## Proteins of the thoracic spinal cord of sham-operated female rats (rows 1–428 of 2998)

Spinal cord tissue centred on the tenth thoracic segment was taken from adult female rats that had their T10 vertebral lamina removed but received no impact, and its proteins were profiled. These animals served as controls for a contusion model of spinal cord injury.

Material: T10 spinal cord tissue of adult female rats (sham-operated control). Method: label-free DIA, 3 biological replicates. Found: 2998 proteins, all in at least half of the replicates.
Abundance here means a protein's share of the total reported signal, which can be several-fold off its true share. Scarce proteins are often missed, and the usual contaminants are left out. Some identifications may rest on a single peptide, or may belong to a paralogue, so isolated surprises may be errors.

| gene name | protein name | amount (%) |
| --- | --- | --- |
| Plp1 | Myelin proteolipid protein | 5.2 |
| Mbp | Myelin basic protein | 2.7 |
| Hba1 | Hemoglobin subunit alpha-1/2 | 2.4 |
| Mpz | Myelin protein P0 | 1.9 |
| Hbb | Hemoglobin subunit beta-1 | 1.7 |
| Tuba1a | Tubulin alpha-1A chain | 1.4 |
| H2aj/H2ac18 | Histone H2A.J | 0.97 |
| Ckb | Creatine kinase B-type | 0.9 |
| Cnp | 2',3'-cyclic-nucleotide 3'-phosphodiesterase | 0.89 |
| Tubb2a | Tubulin beta-2A chain | 0.72 |
| Tubb4b | Tubulin beta-4B chain | 0.65 |
| Mdh2 | Malate dehydrogenase, mitochondrial | 0.64 |
| Dpysl2 | Dihydropyrimidinase-related protein 2 | 0.62 |
| Tubb2b | Tubulin beta-2B chain | 0.6 |
| Mog | Myelin-oligodendrocyte glycoprotein | 0.58 |
| P11517 | Hemoglobin subunit beta-2 | 0.58 |
| Gapdh | Glyceraldehyde-3-phosphate dehydrogenase | 0.58 |
| Atp1a2 | Sodium/potassium-transporting ATPase subunit alpha-2 | 0.57 |
| Slc25a4 | ADP/ATP translocase 1 | 0.54 |
| Q00715 | Histone H2B type 1 | 0.52 |
| Atp5f1b | ATP synthase F(1) complex catalytic subunit beta, mitochondrial | 0.5 |
| Ppia | Peptidyl-prolyl cis-trans isomerase A | 0.5 |
| Pkm | Pyruvate kinase PKM | 0.47 |
| Prdx1 | Peroxiredoxin-1 | 0.44 |
| Mdh1 | Malate dehydrogenase, cytoplasmic | 0.44 |
| Slc25a5 | ADP/ATP translocase 2 | 0.42 |
| Atp5f1a | ATP synthase F(1) complex subunit alpha, mitochondrial | 0.41 |
| Cox4i1 | Cytochrome c oxidase subunit 4 isoform 1, mitochondrial | 0.41 |
| H4c2 | Histone H4 | 0.41 |
| Ywhag | 14-3-3 protein gamma | 0.4 |
| Ldhb | L-lactate dehydrogenase B chain | 0.37 |
| Uba52 | Ubiquitin-ribosomal protein eL40 fusion protein | 0.37 |
| Glul | Glutamine synthetase | 0.37 |
| Eno1 | Alpha-enolase | 0.36 |
| Atp5mf | ATP synthase F(0) complex subunit f, mitochondrial | 0.35 |
| Actg1/Actb | Actin, cytoplasmic 2 | 0.35 |
| Alb | Albumin | 0.34 |
| Aldoc | Fructose-bisphosphate aldolase C | 0.34 |
| Hspa8 | Heat shock cognate 71 kDa protein | 0.34 |
| Tuba4a | Tubulin alpha-4A chain | 0.34 |
| Mif | Macrophage migration inhibitory factor | 0.33 |
| Eef1a1 | Elongation factor 1-alpha 1 | 0.33 |
| Calm3/Calm1/Calm2 | Calmodulin-3 | 0.33 |
| Mag | Myelin-associated glycoprotein | 0.32 |
| Ckmt1 | Creatine kinase U-type, mitochondrial | 0.32 |
| Pebp1 | Phosphatidylethanolamine-binding protein 1 | 0.32 |
| Atp1a3 | Sodium/potassium-transporting ATPase subunit alpha-3 | 0.31 |
| Got1 | Aspartate aminotransferase, cytoplasmic | 0.3 |
| Rac1 | Ras-related C3 botulinum toxin substrate 1 | 0.29 |
| Glud1 | Glutamate dehydrogenase 1, mitochondrial | 0.29 |
| Eif3g | Eukaryotic translation initiation factor 3 subunit G | 0.28 |
| Thy1 | Thy-1 membrane glycoprotein | 0.27 |
| Pdgfrb | Platelet-derived growth factor receptor beta | 0.27 |
| Aldoa | Fructose-bisphosphate aldolase A | 0.27 |
| Ywhaz | 14-3-3 protein zeta/delta | 0.26 |
| Atp5f1d | ATP synthase F(1) complex subunit delta, mitochondrial | 0.26 |
| Nefl | Neurofilament light polypeptide | 0.26 |
| Cox6c2 | Cytochrome c oxidase subunit 6C-2 | 0.25 |
| Nme2 | Nucleoside diphosphate kinase B | 0.25 |
| Pgk1 | Phosphoglycerate kinase 1 | 0.25 |
| Gfap | Glial fibrillary acidic protein | 0.24 |
| iRT-Kit_WR_fusion |  | 0.24 |
| Uchl1 | Ubiquitin carboxyl-terminal hydrolase isozyme L1 | 0.24 |
| Got2 | Aspartate aminotransferase, mitochondrial | 0.24 |
| Arf2 | ADP-ribosylation factor 2 | 0.24 |
| Gdi1 | Rab GDP dissociation inhibitor alpha | 0.24 |
| Cldn11 | Claudin-11 | 0.24 |
| Pklr | Pyruvate kinase PKLR | 0.24 |
| Prdx5 | Peroxiredoxin-5, mitochondrial | 0.23 |
| Arhgdia | Rho GDP-dissociation inhibitor 1 | 0.22 |
| Rab3d | GTP-binding protein Rab-3D | 0.22 |
| Apod | Apolipoprotein D | 0.22 |
| Vsnl1 | Visinin-like protein 1 | 0.22 |
| Atp1b1 | Sodium/potassium-transporting ATPase subunit beta-1 | 0.22 |
| Rab6a | Ras-related protein Rab-6A | 0.22 |
| Atp1b2 | Sodium/potassium-transporting ATPase subunit beta-2 | 0.22 |
| Sirt2 | NAD-dependent protein deacetylase sirtuin-2 | 0.21 |
| Hspa2 | Heat shock-related 70 kDa protein 2 | 0.21 |
| Tpi1 | Triosephosphate isomerase | 0.21 |
| Cs | Citrate synthase, mitochondrial | 0.2 |
| Prdx2 | Peroxiredoxin-2 | 0.2 |
| Tubb5 | Tubulin beta-5 chain | 0.2 |
| Hsp90ab1 | Heat shock protein HSP 90-beta | 0.2 |
| Atp5me | ATP synthase F(0) complex subunit e, mitochondrial | 0.2 |
| Cd81 | CD81 antigen | 0.2 |
| Aco2 | Aconitate hydratase, mitochondrial | 0.2 |
| Prdx4 | Peroxiredoxin-4 | 0.19 |
| Idh3a | Isocitrate dehydrogenase [NAD] subunit alpha, mitochondrial | 0.19 |
| Cd9 | CD9 antigen | 0.19 |
| Eno2 | Gamma-enolase | 0.19 |
| Vdac1 | Non-selective voltage-gated ion channel VDAC1 | 0.18 |
| Prdx6 | Peroxiredoxin-6 | 0.18 |
| Cox7a2 | Cytochrome c oxidase subunit 7A2, mitochondrial | 0.18 |
| Psap | Prosaposin | 0.18 |
| Sncb | Beta-synuclein | 0.18 |
| Vdac3 | Non-selective voltage-gated ion channel VDAC3 | 0.17 |
| Gnao1 | Guanine nucleotide-binding protein G(o) subunit alpha | 0.17 |
| Pgam1 | Phosphoglycerate mutase 1 | 0.17 |
| Anxa5 | Annexin A5 | 0.17 |
| Map1lc3b | Microtubule-associated protein 1 light chain 3 beta | 0.16 |
| Qdpr | Dihydropteridine reductase | 0.16 |
| Uqcrfs1 | Cytochrome b-c1 complex subunit Rieske, mitochondrial | 0.16 |
| Vdac2 | Non-selective voltage-gated ion channel VDAC2 | 0.16 |
| Sod2 | Superoxide dismutase [Mn], mitochondrial | 0.15 |
| Cfl1 | Cofilin-1 | 0.15 |
| Atp5po | ATP synthase peripheral stalk subunit OSCP, mitochondrial | 0.15 |
| Cisd1 | CDGSH iron-sulfur domain-containing protein 1 | 0.15 |
| Fabp7 | Fatty acid-binding protein, brain | 0.15 |
| Q6LED0 | Histone H3.1 | 0.15 |
| H1-4 | Histone H1.4 | 0.15 |
| Cox5a | Cytochrome c oxidase subunit 5A, mitochondrial | 0.15 |
| Tf | Serotransferrin | 0.15 |
| Arf5 | ADP-ribosylation factor 5 | 0.15 |
| Cd47 | Leukocyte surface antigen CD47 | 0.14 |
| Gnai2 | Guanine nucleotide-binding protein G(i) subunit alpha-2 | 0.14 |
| S100b | Protein S100-B | 0.14 |
| Hsp90aa1 | Heat shock protein HSP 90-alpha | 0.14 |
| Krt19 | Keratin, type I cytoskeletal 19 | 0.14 |
| Rhoa | Transforming protein RhoA | 0.14 |
| Syp | Synaptophysin | 0.13 |
| Tubb3 | Tubulin beta-3 chain | 0.13 |
| Hspd1 | 60 kDa heat shock protein, mitochondrial | 0.13 |
| Park7 | Parkinson disease protein 7 homolog | 0.13 |
| Txn | Thioredoxin | 0.13 |
| Ube2n | Ubiquitin-conjugating enzyme E2 N | 0.13 |
| Ndrg2 | Protein NDRG2 | 0.13 |
| Igh-1a | Ig gamma-2B chain C region | 0.13 |
| Slc6a11 | Sodium- and chloride-dependent GABA transporter 3 | 0.13 |
| Pfn1 | Profilin-1 | 0.13 |
| Ywhaq | 14-3-3 protein theta | 0.12 |
| Gpi | Glucose-6-phosphate isomerase | 0.12 |
| Ldha | L-lactate dehydrogenase A chain | 0.12 |
| Hdac4 | Histone deacetylase 4 | 0.12 |
| Mt-nd3 | NADH-ubiquinone oxidoreductase chain 3 | 0.12 |
| Cycs | Cytochrome c, somatic | 0.12 |
| Uqcrc2 | Cytochrome b-c1 complex subunit 2, mitochondrial | 0.12 |
| Nsf | Vesicle-fusing ATPase | 0.12 |
| Slc25a3 | Solute carrier family 25 member 3 | 0.12 |
| Vim | Vimentin | 0.12 |
| Reep5 | Receptor expression-enhancing protein 5 | 0.11 |
| Nefm | Neurofilament medium polypeptide | 0.11 |
| Scamp5 | Secretory carrier-associated membrane protein 5 | 0.11 |
| Gsta3 | Glutathione S-transferase alpha-3 | 0.11 |
| Pdha1 | Pyruvate dehydrogenase E1 component subunit alpha, somatic form, mitochondrial | 0.11 |
| Rap1b | Ras-related protein Rap-1b | 0.11 |
| Gdi2 | Rab GDP dissociation inhibitor beta | 0.11 |
| GLTP | Glycolipid transfer protein | 0.11 |
| Tkt | Transketolase | 0.11 |
| Mt-co2 | Cytochrome c oxidase subunit 2 | 0.11 |
| Vat1 | Synaptic vesicle membrane protein VAT-1 homolog | 0.11 |
| Vamp2 | Vesicle-associated membrane protein 2 | 0.11 |
| Sh3gl1 | Endophilin-A2 | 0.11 |
| Gsn | Gelsolin | 0.11 |
| Dynll2 | Dynein light chain 2, cytoplasmic | 0.11 |
| Dlst | Dihydrolipoyllysine-residue succinyltransferase component of 2-oxoglutarate dehydrogenase complex, mitochondrial | 0.11 |
| Ran | GTP-binding nuclear protein Ran | 0.11 |
| Ywhah | 14-3-3 protein eta | 0.11 |
| Pdhb | Pyruvate dehydrogenase E1 component subunit beta, mitochondrial | 0.11 |
| Gna13 | Guanine nucleotide-binding protein subunit alpha-13 | 0.1 |
| Glo1 | Lactoylglutathione lyase | 0.1 |
| Calb2 | Calretinin | 0.1 |
| Rab5a | Ras-related protein Rab-5A | 0.1 |
| Tst | Thiosulfate sulfurtransferase | 0.1 |
| Ube2v2 | Ubiquitin-conjugating enzyme E2 variant 2 | 0.099 |
| Gpm6a | Neuronal membrane glycoprotein M6-a | 0.099 |
| Cend1 | Cell cycle exit and neuronal differentiation protein 1 | 0.099 |
| Stx1b | Syntaxin-1B | 0.098 |
| Rab11b | Ras-related protein Rab-11B | 0.098 |
| Mapk3 | Mitogen-activated protein kinase 3 | 0.097 |
| Slc1a2 | Excitatory amino acid transporter 2 | 0.097 |
| Gstp1 | Glutathione S-transferase P | 0.097 |
| Rhob | Rho-related GTP-binding protein RhoB | 0.097 |
| Acot7 | Cytosolic acyl coenzyme A thioester hydrolase | 0.097 |
| Map1 | T-kininogen 1 | 0.097 |
| Ccdc51 | Mitochondrial potassium channel | 0.096 |
| Pcsk1n | ProSAAS | 0.096 |
| Gstm7 | Glutathione S-transferase Mu 7 | 0.096 |
| Pygb | Glycogen phosphorylase, brain form | 0.095 |
| Atp5pb | ATP synthase peripheral stalk subunit b, mitochondrial | 0.095 |
| Syt2 | Synaptotagmin-2 | 0.094 |
| Snap25 | Synaptosomal-associated protein 25 | 0.093 |
| Sod1 | Superoxide dismutase [Cu-Zn] | 0.093 |
| Ywhab | 14-3-3 protein beta/alpha | 0.093 |
| Calr | Calreticulin | 0.093 |
| Impa1 | Inositol monophosphatase 1 | 0.093 |
| Slc6a9 | Sodium- and chloride-dependent glycine transporter 1 | 0.093 |
| Atp5f1e | ATP synthase F(1) complex subunit epsilon, mitochondrial | 0.091 |
| Pdia3 | Protein disulfide-isomerase A3 | 0.091 |
| Rab7a | Ras-related protein Rab-7a | 0.091 |
| Nefh | Neurofilament heavy polypeptide | 0.09 |
| Rps25 | Small ribosomal subunit protein eS25 | 0.089 |
| P20759 | Ig gamma-1 chain C region | 0.089 |
| Dpysl3 | Dihydropyrimidinase-related protein 3 | 0.089 |
| Pgam2 | Phosphoglycerate mutase 2 | 0.088 |
| Rab8a | Ras-related protein Rab-8A | 0.088 |
| Tyms | Thymidylate synthase | 0.087 |
| Hspe1 | 10 kDa heat shock protein, mitochondrial | 0.087 |
| Vamp1 | Vesicle-associated membrane protein 1 | 0.087 |
| Stxbp1 | Syntaxin-binding protein 1 | 0.087 |
| Lgals1 | Galectin-1 | 0.087 |
| Atp1a1 | Sodium/potassium-transporting ATPase subunit alpha-1 | 0.086 |
| Rab35 | Ras-related protein Rab-35 | 0.086 |
| Mt-atp8 | ATP synthase F(0) complex subunit 8 | 0.086 |
| Cox7c | Cytochrome c oxidase subunit 7C, mitochondrial | 0.085 |
| Ak1 | Adenylate kinase isoenzyme 1 | 0.085 |
| Dbi | Acyl-CoA-binding protein | 0.084 |
| Uqcrc1 | Cytochrome b-c1 complex subunit 1, mitochondrial | 0.084 |
| Anxa6 | Annexin A6 | 0.084 |
| Myl3 | Myosin light chain 3 | 0.083 |
| Ahcyl1 | S-adenosylhomocysteine hydrolase-like protein 1 | 0.083 |
| Fxyd1 | Phospholemman | 0.083 |
| Rap1a | Ras-related protein Rap-1A | 0.083 |
| Cd48 | CD48 antigen | 0.083 |
| Dlat | Dihydrolipoyllysine-residue acetyltransferase component of pyruvate dehydrogenase complex, mitochondrial | 0.081 |
| Dpysl5 | Dihydropyrimidinase-related protein 5 | 0.08 |
| Hspb1 | Heat shock protein beta-1 | 0.08 |
| Tmem35a | Novel acetylcholine receptor chaperone | 0.08 |
| Nme1 | Nucleoside diphosphate kinase A | 0.079 |
| Syn1 | Synapsin-1 | 0.079 |
| Hagh | Hydroxyacylglutathione hydrolase, mitochondrial | 0.079 |
| Stmn1 | Stathmin | 0.079 |
| Lxn | Latexin | 0.079 |
| Atp5mg | ATP synthase F(0) complex subunit g, mitochondrial | 0.078 |
| Rplp2 | Large ribosomal subunit protein P2 | 0.078 |
| Auh | Methylglutaconyl-CoA hydratase, mitochondrial | 0.078 |
| Rala | Ras-related protein Ral-A | 0.078 |
| Rab3a | Ras-related protein Rab-3A | 0.077 |
| Cadm4 | Cell adhesion molecule 4 | 0.077 |
| Sncg | Gamma-synuclein | 0.077 |
| Tagln3 | Transgelin-3 | 0.077 |
| Clta | Clathrin light chain A | 0.076 |
| Capzb | F-actin-capping protein subunit beta | 0.076 |
| Acot2 | Acyl-coenzyme A thioesterase 2, mitochondrial | 0.076 |
| Trap1 | Heat shock protein 75 kDa, mitochondrial | 0.076 |
| Pfn2 | Profilin-2 | 0.076 |
| Atp5f1c | ATP synthase F(1) complex subunit gamma, mitochondrial | 0.075 |
| Abat | 4-aminobutyrate aminotransferase, mitochondrial | 0.075 |
| Ppib | Peptidyl-prolyl cis-trans isomerase B | 0.075 |
| Atp6v1b2 | V-type proton ATPase subunit B, brain isoform | 0.075 |
| Bcas1 | Breast carcinoma-amplified sequence 1 homolog | 0.074 |
| Aqp4 | Aquaporin-4 | 0.074 |
| Mapre3 | Microtubule-associated protein RP/EB family member 3 | 0.074 |
| Phgdh | D-3-phosphoglycerate dehydrogenase | 0.074 |
| Cdc42 | Cell division control protein 42 homolog | 0.074 |
| St13 | Hsc70-interacting protein | 0.074 |
| Gnb1 | Guanine nucleotide-binding protein G(I)/G(S)/G(T) subunit beta-1 | 0.074 |
| Ctsd | Cathepsin D | 0.074 |
| Fxyd7 | FXYD domain-containing ion transport regulator 7 | 0.073 |
| Ddt | D-dopachrome decarboxylase | 0.072 |
| S100a6 | Protein S100-A6 | 0.072 |
| Anxa2 | Annexin A2 | 0.072 |
| Fabp5 | Fatty acid-binding protein 5 | 0.072 |
| Syngr1 | Synaptogyrin-1 | 0.072 |
| Capns1 | Calpain small subunit 1 | 0.071 |
| Pkn1 | Serine/threonine-protein kinase N1 | 0.071 |
| Mapk1 | Mitogen-activated protein kinase 1 | 0.071 |
| Rab2a | Ras-related protein Rab-2A | 0.071 |
| Ina | Alpha-internexin | 0.071 |
| Uqcrq | Cytochrome b-c1 complex subunit 8 | 0.071 |
| Sh3gl2 | Endophilin-A1 | 0.07 |
| Vcp | Transitional endoplasmic reticulum ATPase | 0.07 |
| Hspa5 | Endoplasmic reticulum chaperone BiP | 0.069 |
| Cd59 | CD59 glycoprotein | 0.068 |
| Taldo1 | Transaldolase | 0.068 |
| Pafah1b2 | Platelet-activating factor acetylhydrolase IB subunit alpha2 | 0.068 |
| Cotl1 | Coactosin-like protein | 0.068 |
| Pea15 | Astrocytic phosphoprotein PEA-15 | 0.068 |
| P08932 | T-kininogen 2 | 0.067 |
| Hk1 | Hexokinase-1 | 0.066 |
| Atp6v1e1 | V-type proton ATPase subunit E 1 | 0.066 |
| Ncam1 | Neural cell adhesion molecule 1 | 0.066 |
| Hsp90b1 | Endoplasmin | 0.065 |
| Pomgnt2 | Protein O-linked-mannose beta-1,4-N-acetylglucosaminyltransferase 2 | 0.065 |
| Tppp3 | Tubulin polymerization-promoting protein family member 3 | 0.064 |
| Rida | 2-iminobutanoate/2-iminopropanoate deaminase | 0.064 |
| Nptn | Neuroplastin | 0.063 |
| Sccpdh | Saccharopine dehydrogenase-like oxidoreductase | 0.063 |
| Gpd1 | Glycerol-3-phosphate dehydrogenase [NAD(+)], cytoplasmic | 0.063 |
| Hpx | Hemopexin | 0.063 |
| Padi2 | Protein-arginine deiminase type-2 | 0.063 |
| Ndufs1 | NADH-ubiquinone oxidoreductase 75 kDa subunit, mitochondrial | 0.062 |
| Acat2 | Acetyl-CoA acetyltransferase, cytosolic | 0.062 |
| S100a4 | Protein S100-A4 | 0.062 |
| Gstm1 | Glutathione S-transferase Mu 1 | 0.062 |
| Skp1 | S-phase kinase-associated protein 1 | 0.062 |
| Apoe | Apolipoprotein E | 0.061 |
| Ca2 | Carbonic anhydrase 2 | 0.061 |
| Atp5pd | ATP synthase peripheral stalk subunit d, mitochondrial | 0.061 |
| Eef2 | Elongation factor 2 | 0.061 |
| Rtn1 | Reticulon-1 | 0.06 |
| Tpm4 | Tropomyosin alpha-4 chain | 0.059 |
| Gstm2 | Glutathione S-transferase Mu 2 | 0.059 |
| Marcks | Myristoylated alanine-rich C-kinase substrate | 0.059 |
| Sdhb | Succinate dehydrogenase [ubiquinone] iron-sulfur subunit, mitochondrial | 0.058 |
| Syt1 | Synaptotagmin-1 | 0.058 |
| Dld | Dihydrolipoyl dehydrogenase, mitochondrial | 0.058 |
| Prdx3 | Thioredoxin-dependent peroxide reductase, mitochondrial | 0.057 |
| Igg-2a | Ig gamma-2A chain C region | 0.057 |
| Hp | Haptoglobin | 0.056 |
| Slc25a11 | Mitochondrial 2-oxoglutarate/malate carrier protein | 0.056 |
| Lgals3 | Galectin-3 | 0.056 |
| Cplx2 | Complexin-2 | 0.056 |
| Bcan | Brevican core protein | 0.056 |
| Lap3 | Cytosol aminopeptidase | 0.056 |
| Aldh2 | Aldehyde dehydrogenase, mitochondrial | 0.056 |
| Myl6 | Myosin light polypeptide 6 | 0.056 |
| Dnm1 | Dynamin-1 | 0.056 |
| Akr1a1 | Aldo-keto reductase family 1 member A1 | 0.055 |
| Otub1 | Ubiquitin thioesterase OTUB1 | 0.055 |
| Rtn4 | Reticulon-4 | 0.055 |
| Syn2 | Synapsin-2 | 0.055 |
| Ube2d3 | Ubiquitin-conjugating enzyme E2 D3 | 0.055 |
| Crmp1 | Dihydropyrimidinase-related protein 1 | 0.054 |
| Fh | Fumarate hydratase, mitochondrial | 0.054 |
| Idh3B | Isocitrate dehydrogenase [NAD] subunit beta, mitochondrial | 0.054 |
| Napb | Beta-soluble NSF attachment protein | 0.054 |
| Acp1 | Low molecular weight phosphotyrosine protein phosphatase | 0.054 |
| Arl6ip5 | PRA1 family protein 3 | 0.054 |
| Pacsin1 | Protein kinase C and casein kinase substrate in neurons protein 1 | 0.054 |
| Aldh6a1 | Methylmalonate-semialdehyde/malonate-semialdehyde dehydrogenase [acylating], mitochondrial | 0.054 |
| Dpysl4 | Dihydropyrimidinase-related protein 4 | 0.054 |
| Amph | Amphiphysin | 0.054 |
| H2az1 | Histone H2A.Z | 0.054 |
| P20767 | Ig lambda-2 chain C region | 0.053 |
| Calb1 | Calbindin | 0.053 |
| Vapb | Vesicle-associated membrane protein-associated protein B | 0.053 |
| Rps19 | Small ribosomal subunit protein eS19 | 0.053 |
| Gnb2 | Guanine nucleotide-binding protein G(I)/G(S)/G(T) subunit beta-2 | 0.053 |
| Eef1a2 | Elongation factor 1-alpha 2 | 0.053 |
| P01835 | Ig kappa chain C region, B allele | 0.053 |
| Rpl22 | Large ribosomal subunit protein eL22 | 0.052 |
| Gcsh | Glycine cleavage system H protein, mitochondrial | 0.052 |
| Hint1 | Adenosine 5'-monophosphoramidase HINT1 | 0.052 |
| Akr1e2 | 1,5-anhydro-D-fructose reductase | 0.052 |
| Suclg1 | Succinate--CoA ligase [ADP/GDP-forming] subunit alpha, mitochondrial | 0.052 |
| Serpina1 | Alpha-1-antiproteinase | 0.052 |
| Canx | Calnexin | 0.052 |
| Akr1b1 | Aldo-keto reductase family 1 member B1 | 0.052 |
| Ptges3 | Prostaglandin E synthase 3 | 0.052 |
| Arl8b | ADP-ribosylation factor-like protein 8B | 0.051 |
| Hprt1 | Hypoxanthine-guanine phosphoribosyltransferase | 0.051 |
| Nfasc | Neurofascin | 0.05 |
| Septin7 | Septin-7 | 0.05 |
| Svip | Small VCP/p97-interacting protein | 0.049 |
| Gsta4 | Glutathione S-transferase alpha-4 | 0.049 |
| Sar1b | Small COPII coat GTPase SAR1B | 0.049 |
| Gstm5 | Glutathione S-transferase Mu 5 | 0.049 |
| Ppp3cb | Serine/threonine-protein phosphatase 2B catalytic subunit beta isoform | 0.049 |
| Sdha | Succinate dehydrogenase [ubiquinone] flavoprotein subunit, mitochondrial | 0.049 |
| Septin11 | Septin-11 | 0.049 |
| Anxa3 | Annexin A3 | 0.049 |
| Msn | Moesin | 0.048 |
| Cntn1 | Contactin-1 | 0.048 |
| Slc4a4 | Electrogenic sodium bicarbonate cotransporter 1 | 0.048 |
| H1-1 | Histone H1.1 | 0.048 |
| Tpm3 | Tropomyosin alpha-3 chain | 0.047 |
| Lyrm9 | LYR motif-containing protein 9 | 0.047 |
| Epdr1 | Mammalian ependymin-related protein 1 | 0.047 |
| Mobp | Myelin-associated oligodendrocyte basic protein | 0.047 |
| Hadhb | Trifunctional enzyme subunit beta, mitochondrial | 0.046 |
| Rack1 | Small ribosomal subunit protein RACK1 | 0.046 |
| Ogdh | 2-oxoglutarate dehydrogenase complex component E1 | 0.046 |
| Rpsa | Small ribosomal subunit protein uS2 | 0.046 |
| Fscn1 | Fascin | 0.046 |
| Plpp3 | Phospholipid phosphatase 3 | 0.046 |
| Cndp2 | Cytosolic non-specific dipeptidase | 0.046 |
| Ctsb | Cathepsin B | 0.045 |
| Hsd17b10 | 3-hydroxyacyl-CoA dehydrogenase type-2 | 0.045 |
| Dstn | Destrin | 0.045 |
| Dynll1 | Dynein light chain 1, cytoplasmic | 0.045 |
| Aldh5a1 | Succinate-semialdehyde dehydrogenase, mitochondrial | 0.045 |
| Ahcy | Adenosylhomocysteinase | 0.044 |
| Slc4a10 | Sodium-driven chloride bicarbonate exchanger | 0.044 |
| Rpl12 | Large ribosomal subunit protein uL11 | 0.044 |
| Snap91 | Clathrin coat assembly protein AP180 | 0.044 |
| Hspa1b/Hspa1a | Heat shock 70 kDa protein 1B | 0.044 |
| Arf4 | ADP-ribosylation factor 4 | 0.044 |
| Atp6v1f | V-type proton ATPase subunit F | 0.044 |
| Phb1 | Prohibitin 1 | 0.044 |
| Tnr | Tenascin-R | 0.044 |
| Lamp5 | Lysosome-associated membrane glycoprotein 5 | 0.043 |
| Cct4 | T-complex protein 1 subunit delta | 0.043 |
| Enpep | Glutamyl aminopeptidase | 0.043 |
| Rab3c | Ras-related protein Rab-3C | 0.043 |
| Ppp2cb | Serine/threonine-protein phosphatase 2A catalytic subunit beta isoform | 0.043 |
| Pura | Transcriptional activator protein Pur-alpha | 0.042 |
| Bcat1 | Branched-chain-amino-acid aminotransferase, cytosolic | 0.042 |
| Dad1 | Dolichyl-diphosphooligosaccharide--protein glycosyltransferase subunit DAD1 | 0.042 |
| Hk2 | Hexokinase-2 | 0.042 |
| Mapt | Microtubule-associated protein tau | 0.042 |
| Ap2s1 | AP-2 complex subunit sigma | 0.042 |
| Capn2 | Calpain-2 catalytic subunit | 0.042 |
| Dctn2 | Dynactin subunit 2 | 0.042 |
| Adh5 | Alcohol dehydrogenase class-3 | 0.042 |
| Ap2b1 | AP-2 complex subunit beta | 0.042 |
| Hpca | Neuron-specific calcium-binding protein hippocalcin | 0.042 |
| Cpne9 | Copine-9 | 0.041 |
| Map6 | Microtubule-associated protein 6 | 0.041 |
| Hnrnpa2b1 | Heterogeneous nuclear ribonucleoproteins A2/B1 | 0.041 |
| Ppp1cb | Serine/threonine-protein phosphatase PP1-beta catalytic subunit | 0.041 |
| Rplp0 | Large ribosomal subunit protein uL10 | 0.041 |
| Lamp1 | Lysosome-associated membrane glycoprotein 1 | 0.041 |
| Mat2a | S-adenosylmethionine synthase isoform type-2 | 0.041 |
| Map4 | Microtubule-associated protein 4 | 0.041 |
| Uba1 | Ubiquitin-like modifier-activating enzyme 1 | 0.041 |
| Gja1 | Gap junction alpha-1 protein | 0.041 |
| Ncald | Neurocalcin-delta | 0.04 |
| Rps3 | Small ribosomal subunit protein uS3 | 0.04 |
| Pdxk | Pyridoxal kinase | 0.04 |
| Lancl1 | Glutathione S-transferase LANCL1 | 0.04 |
| Stip1 | Stress-induced-phosphoprotein 1 | 0.04 |
| Ndrg1 | Protein NDRG1 | 0.04 |
| Rtn3 | Reticulon-3 | 0.04 |
| Acat1 | Acetyl-CoA acetyltransferase, mitochondrial | 0.04 |
| Asrgl1 | Isoaspartyl peptidase/L-asparaginase | 0.04 |
| Asic1 | Acid-sensing ion channel 1 | 0.04 |
| Pitpna | Phosphatidylinositol transfer protein alpha isoform | 0.04 |
| Pdia6 | Protein disulfide-isomerase A6 | 0.039 |
| P4hb | Protein disulfide-isomerase | 0.039 |
| Psme1 | Proteasome activator complex subunit 1 | 0.039 |
| Rab1A | Ras-related protein Rab-1A | 0.039 |
| Cap1 | Adenylyl cyclase-associated protein 1 | 0.039 |
| Ndufs2 | NADH dehydrogenase [ubiquinone] iron-sulfur protein 2, mitochondrial | 0.039 |
| Rab18 | Ras-related protein Rab-18 | 0.039 |
| Hmgcs1 | Hydroxymethylglutaryl-CoA synthase, cytoplasmic | 0.039 |
| Mpc1 | Mitochondrial pyruvate carrier 1 | 0.039 |
| Cbr1 | Carbonyl reductase [NADPH] 1 | 0.039 |
| Fabp3 | Fatty acid-binding protein, heart | 0.038 |

Myelin proteins lead the list, with proteolipid protein, myelin basic protein, CNPase, MOG and MAG all near the top, as expected for spinal cord rich in white matter. Myelin protein P0, a peripheral myelin component, probably comes from attached nerve roots. Hemoglobin chains and albumin rank high, reflecting blood in the tissue.